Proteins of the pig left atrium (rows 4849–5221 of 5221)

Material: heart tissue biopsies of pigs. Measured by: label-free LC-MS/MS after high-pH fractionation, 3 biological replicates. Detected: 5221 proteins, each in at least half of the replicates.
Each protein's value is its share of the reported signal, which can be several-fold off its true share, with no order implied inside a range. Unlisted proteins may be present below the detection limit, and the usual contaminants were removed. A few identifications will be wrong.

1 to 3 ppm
  AAAS, achalasia, adrenocortical insufficiency, alacrimia
  ADD2, adducin 2 (beta)
  ADGRA2, G protein-coupled receptor 124
  ADGRL2, latrophilin 2
  ADGRL4, EGF, latrophilin and seven transmembrane domain containing 1
  AGPAT2, 1-acylglycerol-3-phosphate O-acyltransferase 2
  ALG9, Uncharacterized protein
  ALOX5AP, Sus scrofa arachidonate 5-lipoxygenase-activating protein (ALOX5AP), mRNA.
  AMPD3, adenosine monophosphate deaminase 3
  APAF1
  APC, adenomatous polyposis coli
  AQR, Uncharacterized protein
  ARHGAP29, Uncharacterized protein
  ARID1A, AT rich interactive domain 1A (SWI-like)
  ARID4B, AT rich interactive domain 4B (RBP1-like)
  ASB15, ankyrin repeat and SOCS box containing 15
  ATAT1, Sus scrofa alpha tubulin acetyltransferase 1 (ATAT1), mRNA.
  ATN1, Uncharacterized protein
  AZU1, Azurocidin
  BAD, BCL2-associated agonist of cell death
  BET1L, Bet1 golgi vesicular membrane trafficking protein-like
  BIN3, bridging integrator 3
  BIRC6, baculoviral IAP repeat containing 6
  BLOC1S4, biogenesis of lysosomal organelles complex-1, subunit 4, cappuccino
  BMP2K, BMP2 inducible kinase
  BRMS1L, breast cancer metastasis-suppressor 1-like
  BSCL2, Sus scrofa Berardinelli-Seip congenital lipodystrophy 2 (seipin) (BSCL2), mRNA.
  BTBD1, BTB (POZ) domain containing 1
  C2CD5, Uncharacterized protein
  C7orf25, chromosome 7 open reading frame 25
  CADM3, cell adhesion molecule 3
  CAMSAP1, calmodulin regulated spectrin-associated protein 1
  CAMSAP2, calmodulin regulated spectrin-associated protein family, member 2
  CD68, Uncharacterized protein
  CDIPT, Sus scrofa CDP-diacylglycerol--inositol 3-phosphatidyltransferase (CDIPT), mRNA.
  CDK13, cyclin-dependent kinase 13
  CDK14
  CDK4, Cyclin-dependent kinase 4
  CERS2, ceramide synthase 2
  CMSS1, cms1 ribosomal small subunit homolog (yeast)
  CMTR1
  COG4, Sus scrofa component of oligomeric golgi complex 4 (COG4), mRNA.
  COL12A1, collagen, type IX, alpha 3
  CORO2B, coronin, actin binding protein, 2B
  CPEB3, cytoplasmic polyadenylation element binding protein 3
  CPNE5, copine V
  CROT, carnitine O-octanoyltransferase
  CSNK1G3, casein kinase 1, gamma 3
  DCHS1, dachsous cadherin-related 1
  DNAJC9, Uncharacterized protein
  DOK7, Uncharacterized protein
  DVL1, dishevelled segment polarity protein 1
  EGFR, Sus scrofa epidermal growth factor receptor (EGFR), mRNA.
  EIF4E2, eukaryotic translation initiation factor 4E family member 2
  EIF4ENIF1, eukaryotic translation initiation factor 4E nuclear import factor 1
  ELMOD2, ELMO/CED-12 domain containing 2
  ELP5, Uncharacterized protein
  ENSSSCG00000000278, Uncharacterized protein
  ENSSSCG00000000921, Uncharacterized protein
  ENSSSCG00000001054, glucose-fructose oxidoreductase domain containing 1
  ENSSSCG00000002758, peptide deformylase (mitochondrial)
  ENSSSCG00000002853, chromosome 19 open reading frame 12
  ENSSSCG00000003679, Uncharacterized protein
  ENSSSCG00000003839, phosphatidic acid phosphatase type 2B
  ENSSSCG00000005276, riboflavin kinase
  ENSSSCG00000005574, Uncharacterized protein
  ENSSSCG00000005739, general transcription factor IIIC, polypeptide 5, 63kDa
  ENSSSCG00000006024, estrogen receptor binding site associated, antigen, 9
  ENSSSCG00000006686, peroxisomal biogenesis factor 11 beta
  ENSSSCG00000009069, chromosome 4 open reading frame 33
  ENSSSCG00000009430, A kinase (PRKA) anchor protein 11
  ENSSSCG00000013038, DnaJ (Hsp40) homolog, subfamily C, member 4
  ENSSSCG00000013456
  ENSSSCG00000013776, DEAD (Asp-Glu-Ala-Asp) box polypeptide 39A
  ENSSSCG00000014087, Uncharacterized protein
  ENSSSCG00000016757, Uncharacterized protein
  ENSSSCG00000017071, SAP30-like
  ENSSSCG00000020790, myeloma overexpressed 2
  ENSSSCG00000020909, UPF2 regulator of nonsense transcripts homolog (yeast)
  ENSSSCG00000021013, Uncharacterized protein
  ENSSSCG00000021050, Uncharacterized protein
  ENSSSCG00000021199, Uncharacterized protein
  ENSSSCG00000022673, Uncharacterized protein
  ENSSSCG00000022958, zinc finger CCCH-type containing 4
  ENSSSCG00000024753, zinc finger, CCCH-type with G patch domain
  ENSSSCG00000024959, Uncharacterized protein
  ENSSSCG00000025217, pyrroline-5-carboxylate reductase 1
  ENSSSCG00000025765, F-box protein 3
  ENSSSCG00000025899, Uncharacterized protein
  ENSSSCG00000025972, N-terminal asparagine amidase
  ENSSSCG00000025977, sorting nexin 24
  ENSSSCG00000026016, Uncharacterized protein
  ENSSSCG00000026054, Uncharacterized protein
  ENSSSCG00000026264, heat shock protein family B (small), member 11
  ENSSSCG00000026274, Uncharacterized protein
  ENSSSCG00000026327, Uncharacterized protein
  ENSSSCG00000026593, Uncharacterized protein
  ENSSSCG00000026638, Sus scrofa B-cell CLL/lymphoma 10 (BCL10), mRNA.
  ENSSSCG00000026982
  ENSSSCG00000027828, Uncharacterized protein
  ENSSSCG00000028011, cytoplasmic linker associated protein 1
  ENSSSCG00000028244, extracellular matrix protein 2, female organ and adipocyte specific
  ENSSSCG00000028724, Uncharacterized protein
  ENSSSCG00000028993, Uncharacterized protein
  ENSSSCG00000029301, transcription elongation factor A (SII), 3
  ENSSSCG00000029792, Uncharacterized protein
  ENSSSCG00000029880, Uncharacterized protein
  EPHA7, EPH receptor A7
  ETV6, ets variant 6
  EVI5L, ecotropic viral integration site 5-like
  FAM126A, family with sequence similarity 126, member A
  FAM160A2, family with sequence similarity 160, member A2
  FAM207A, family with sequence similarity 207, member A
  FAM20B, family with sequence similarity 20, member B
  FAS, Fas cell surface death receptor
  FBLL1, fibrillarin-like 1
  FGD5, FYVE, RhoGEF and PH domain containing 5
  FGGY
  FHOD1, formin homology 2 domain containing 1
  FRYL, Uncharacterized protein
  FUK, fucokinase
  FURIN, furin (paired basic amino acid cleaving enzyme)
  FYN, Sus scrofa FYN oncogene related to SRC, FGR, YES (FYN), mRNA.
  GALNS, galactosamine (N-acetyl)-6-sulfatase
  GAMT, guanidinoacetate N-methyltransferase
  GAP43, growth associated protein 43
  GCC2, GRIP and coiled-coil domain containing 2
  GGCX, gamma-glutamyl carboxylase
  GLMN, glomulin, FKBP associated protein
  GLT8D2, glycosyltransferase 8 domain containing 2
  GNA14, Sus scrofa guanine nucleotide binding protein (G protein), alpha 14 (GNA14), mRNA.
  GPLD1, glycosylphosphatidylinositol specific phospholipase D1
  GRN, Sus scrofa granulin (GRN), mRNA.
  HERC1
  HMG20A, Uncharacterized protein
  HOMER3, homer homolog 3 (Drosophila)
  IGSF3, immunoglobulin superfamily, member 3
  IMPA2, inositol(myo)-1(or 4)-monophosphatase 2
  IMPDH1, IMP (inosine 5-monophosphate) dehydrogenase 1
  KATNAL1, katanin p60 subunit A-like 1
  KLHL22, Kelch-like family member 22
  LIPT2, Putative lipoyltransferase 2, mitochondrial
  LOC641352, caspase-15
  LRP12, low density lipoprotein receptor-related protein 12
  LSG1, large 60S subunit nuclear export GTPase 1
  LTN1, listerin E3 ubiquitin protein ligase 1
  M6PR, mannose-6-phosphate receptor (cation dependent)
  MANBA, Uncharacterized protein
  MAP2, microtubule-associated protein 2
  MAP3K5, Uncharacterized protein
  MAP6, microtubule-associated protein 6
  MARK2, MAP/microtubule affinity-regulating kinase 2
  MBLAC2, metallo-beta-lactamase domain containing 2
  MCM2, minichromosome maintenance complex component 2
  MCM4, minichromosome maintenance complex component 4
  MCM5, Uncharacterized protein
  MCMBP, minichromosome maintenance complex binding protein
  MEF2C, Sus scrofa myocyte enhancer factor 2C (MEF2C), mRNA.
  MINK1, Uncharacterized protein
  MLF2, Uncharacterized protein
  MON2, MON2 homolog (S. cerevisiae)
  MORF4L1, mortality factor 4 like 1
  MORF4L2, mortality factor 4 like 2
  MSH3, mutS homolog 3
  MT-ATP6, ATP synthase F(0) complex subunit a
  MTERF3, mitochondrial transcription termination factor 3
  MTHFD2
  MTMR14, myotubularin related protein 14
  MU, biogenesis of lysosomal organelles complex-1, subunit 5, muted
  MXRA8, matrix-remodelling associated 8
  MZB1, marginal zone B and B1 cell-specific protein
  NCF1, neutrophil cytosolic factor 1
  NCOA2, Sus scrofa nuclear receptor coactivator 2 (NCOA2), mRNA.
  NEMF, nuclear export mediator factor
  NEURL2, neuralized E3 ubiquitin protein ligase 2
  NFKB1, Sus scrofa nuclear factor of kappa light polypeptide gene enhancer in B-cells 1 (NFKB1), mRNA.
  NFYA, Uncharacterized protein
  NHSL1, NHS-like 1
  NKAP, NFKB activating protein
  NME7, NME/NM23 family member 7
  NOB1, NIN1/RPN12 binding protein 1 homolog (S. cerevisiae)
  NOCT, CCR4 carbon catabolite repression 4-like (S. cerevisiae)
  NUDT14, Uncharacterized protein
  NUP160, Uncharacterized protein
  OGFOD2, 2-oxoglutarate and iron-dependent oxygenase domain containing 2
  PAQR9, progestin and adipoQ receptor family member IX
  PCIF1, PDX1 C-terminal inhibiting factor 1
  PDPK1, 3-phosphoinositide dependent protein kinase 1
  PEX3, peroxisomal biogenesis factor 3
  PHAX, phosphorylated adaptor for RNA export
  PJA2, Uncharacterized protein
  PLD4, phospholipase D family, member 4
  PLEKHA1, pleckstrin homology domain containing, family A (phosphoinositide binding specific) member 1
  PLEKHM2, pleckstrin homology domain containing, family M (with RUN domain) member 2
  PLPP1, phosphatidic acid phosphatase type 2A
  PLPP6, phosphatidic acid phosphatase type 2 domain containing 2
  PMVK, phosphomevalonate kinase
  POLE3, polymerase (DNA directed), epsilon 3, accessory subunit
  PPHLN1, periphilin 1
  PRKD2, protein kinase D2
  PTEN, phosphatase and tensin homolog
  PTPN12, protein tyrosine phosphatase, non-receptor type 12
  PTPN9, protein tyrosine phosphatase, non-receptor type 9
  PTPRA, protein tyrosine phosphatase, receptor type, A
  PTPRO, protein tyrosine phosphatase, receptor type, O
  PTPRU, protein tyrosine phosphatase, receptor type, U
  PWP1, PWP1 homolog (S. cerevisiae)
  R3HDM2, Uncharacterized protein
  RAB20, RAB20, member RAS oncogene family
  RALGAPA1, Ral GTPase-activating protein subunit alpha-1
  RASAL1, RAS protein activator like 1 (GAP1 like)
  RBM12B, RNA binding motif protein 12B
  RBM34, RNA binding motif protein 34
  RBM5, RNA binding motif protein 5
  RCHY1, ring finger and CHY zinc finger domain containing 1, E3 ubiquitin protein ligase
  RECK, reversion-inducing-cysteine-rich protein with kazal motifs
  RHAG, Rh-associated glycoprotein
  RICTOR, RPTOR independent companion of MTOR, complex 2
  RINT1, RAD50 interactor 1
  RPP38, ribonuclease P/MRP 38kDa subunit
  RPS6KA1, ribosomal protein S6 kinase, 90kDa, polypeptide 1
  RPS6KA4, ribosomal protein S6 kinase, 90kDa, polypeptide 4
  RYBP, RING1 and YY1 binding protein
  SAA4
  SACS
  SCAPER, S-phase cyclin A-associated protein in the ER
  SELENOS, Selenoprotein S
  SELK, Sus scrofa selenoprotein K (SELK), mRNA.
  SGSH, Uncharacterized protein
  SIAE, Uncharacterized protein
  SLC6A2, solute carrier family 6 (neurotransmitter transporter), member 2
  SMG7, SMG7 nonsense mediated mRNA decay factor
  SMPD4, sphingomyelin phosphodiesterase 4, neutral membrane (neutral sphingomyelinase-3)
  SNAP25, Synaptosomal-associated protein
  SPAST
  SPIN1, spindlin 1
  SSRP1, structure specific recognition protein 1
  STAG2, stromal antigen 2
  STAM2, signal transducing adaptor molecule (SH3 domain and ITAM motif) 2
  SUMF2, sulfatase modifying factor 2
  TAB2, TGF-beta activated kinase 1/MAP3K7 binding protein 2
  TACC1, transforming, acidic coiled-coil containing protein 1
  TAF10, TAF10 RNA polymerase II, TATA box binding protein (TBP)-associated factor, 30kDa
  TARSL2, threonyl-tRNA synthetase-like 2
  TCP11L1, t-complex 11, testis-specific-like 1
  TEAD1, TEA domain family member 1 (SV40 transcriptional enhancer factor)
  THUMPD3
  TMCO6, transmembrane and coiled-coil domains 6
  TMEM245, transmembrane protein 245
  TRAPPC2, Trafficking protein particle complex subunit 2
  TRMT1L, tRNA methyltransferase 1 homolog (S. cerevisiae)-like
  TRMT5, tRNA methyltransferase 5
  TUBGCP6, tubulin, gamma complex associated protein 6
  TXNDC15, thioredoxin domain containing 15
  TYW5, Uncharacterized protein
  UBA52, Sus scrofa ubiquitin A-52 residue ribosomal protein fusion product 1 (UBA52), mRNA.
  UBA7, ubiquitin-like modifier activating enzyme 7
  UBLCP1, ubiquitin-like domain containing CTD phosphatase 1
  UIMC1, ubiquitin interaction motif containing 1
  USHBP1, Usher syndrome 1C binding protein 1
  VPS50, Uncharacterized protein
  VPS52, vacuolar protein sorting 52 homolog (S. cerevisiae)
  VRK2, vaccinia related kinase 2
  WDR11, Uncharacterized protein
  WDR4, WD repeat domain 4
  WDR70, WD repeat domain 70
  WIPF3, WAS/WASL interacting protein family, member 3
  WIPI1, Sus scrofa WD repeat domain, phosphoinositide interacting 1 (WIPI1), mRNA.
  XRN1, 5-3 exoribonuclease 1
  ZC3H7A, zinc finger CCCH-type containing 7A
  ZFAND2B, zinc finger, AN1-type domain 2B
  ZFP91, Uncharacterized protein
  ZNF598, zinc finger protein 598

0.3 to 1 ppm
  ABHD4, abhydrolase domain containing 4
  ACBD6, LHX4 antisense RNA 1
  AJUBA, ajuba LIM protein
  ANAPC7, anaphase promoting complex subunit 7
  AOX1, aldehyde oxidase 1
  ATP1B2, ATPase, Na+/K+ transporting, beta 2 polypeptide
  ATRX
  BECN1, beclin 1, autophagy related
  BRD8, bromodomain containing 8
  C11orf84, chromosome 11 open reading frame 84
  C12orf43, chromosome 12 open reading frame 43
  C15orf48, chromosome 15 open reading frame 48
  C18orf25, chromosome 18 open reading frame 25
  C19orf47, chromosome 19 open reading frame 47
  CASC3, cancer susceptibility candidate 3
  CCNT2, Uncharacterized protein
  CPEB4, cytoplasmic polyadenylation element binding protein 4
  DDX19B
  DENND1A
  DENND4B, DENN/MADD domain containing 4B
  DGKB, Uncharacterized protein
  DMAP1, DNA methyltransferase 1 associated protein 1
  DOCK1, Uncharacterized protein
  ENPP2, ectonucleotide pyrophosphatase/phosphodiesterase 2
  ENSSSCG00000001859, GDP-D-glucose phosphorylase 1
  ENSSSCG00000001979, Uncharacterized protein
  ENSSSCG00000002260, Uncharacterized protein
  ENSSSCG00000002551, AHNAK nucleoprotein 2
  ENSSSCG00000005064, N(alpha)-acetyltransferase 30, NatC catalytic subunit
  ENSSSCG00000007089, mitochondrial genome maintenance exonuclease 1
  ENSSSCG00000007615, Uncharacterized protein
  ENSSSCG00000007755, integrin, alpha X (complement component 3 receptor 4 subunit)
  ENSSSCG00000012330
  ENSSSCG00000013179, cleavage and polyadenylation factor I subunit 1
  ENSSSCG00000016982
  ENSSSCG00000017608, Uncharacterized protein
  ENSSSCG00000020647, polyamine oxidase (exo-N4-amino)
  ENSSSCG00000020757, Uncharacterized protein
  ENSSSCG00000023531, integrator complex subunit 4
  ENSSSCG00000024826, Uncharacterized protein
  ENSSSCG00000026250, Uncharacterized protein
  ENSSSCG00000026252
  ENSSSCG00000026772, Uncharacterized protein
  ENSSSCG00000027793, phosphatidylglycerophosphate synthase 1
  ENSSSCG00000030357, Uncharacterized protein
  EXOSC3, exosome component 3
  FAM171A1, family with sequence similarity 171, member A1
  GPATCH11, G patch domain containing 11
  GRIA1
  GTF3C3, general transcription factor IIIC, polypeptide 3, 102kDa
  HLTF, helicase-like transcription factor
  IGF1R, Sus scrofa insulin-like growth factor 1 receptor (IGF1R), mRNA.
  IL6ST, interleukin 6 signal transducer
  ITPKC, inositol-trisphosphate 3-kinase C
  KIAA0907
  KIAA0930
  MDK, Sus scrofa midkine (neurite growth-promoting factor 2) (MDK), mRNA.
  MED12, mediator complex subunit 12
  MED15, mediator complex subunit 15
  MEIS3, Meis homeobox 3
  MYO1E, myosin IE
  NCF4, neutrophil cytosolic factor 4, 40kDa
  NEK1, NIMA-related kinase 1
  NFATC1, Uncharacterized protein
  NFXL1, nuclear transcription factor, X-box binding-like 1
  NMNAT1, Uncharacterized protein
  NR2F2, Sus scrofa nuclear receptor subfamily 2, group F, member 2 (NR2F2), transcript variant 1, mRNA.
  NSRP1, nuclear speckle splicing regulatory protein 1
  NUDT1, nudix (nucleoside diphosphate linked moiety X)-type motif 1
  NUP205, Uncharacterized protein
  OSBPL8
  PHC2, polyhomeotic homolog 2 (Drosophila)
  PI4KB, phosphatidylinositol 4-kinase, catalytic, beta
  PMF1, Sus scrofa polyamine-modulated factor 1 (PMF1), mRNA.
  POLD2, polymerase (DNA directed), delta 2, accessory subunit
  PRPF18, Uncharacterized protein
  PRRC2B
  RAB11FIP5, RAB11 family interacting protein 5 (class I)
  RABEPK, Rab9 effector protein with kelch motifs
  RIN2, Uncharacterized protein
  RND3, Rho family GTPase 3
  RXRB, Sus scrofa retinoid X receptor, beta (RXRB), mRNA.
  SAMD4B, Uncharacterized protein
  SBF2, Uncharacterized protein
  SNX30, sorting nexin family member 30
  STC2, stanniocalcin 2
  STX11, syntaxin 11
  SYN1, Sus scrofa synapsin I (SYN1), mRNA.
  TAK1a, mitogen-activated protein kinase kinase kinase 7
  TBC1D8, TBC1 domain family, member 8 (with GRAM domain)
  TGFBR2, transforming growth factor, beta receptor II (70/80kDa)
  THAP11, Thanatos-associated protein 11
  THBD, thrombomodulin
  THOC5, nipsnap homolog 1 (C. elegans)
  TOP2B, DNA topoisomerase 2
  TRMU, tRNA 5-methylaminomethyl-2-thiouridylate methyltransferase
  TSPAN31, tetraspanin 31
  ZNF143, zinc finger protein 143

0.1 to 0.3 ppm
  C17orf75, chromosome 17 open reading frame 75
  TTI2, TELO2 interacting protein 2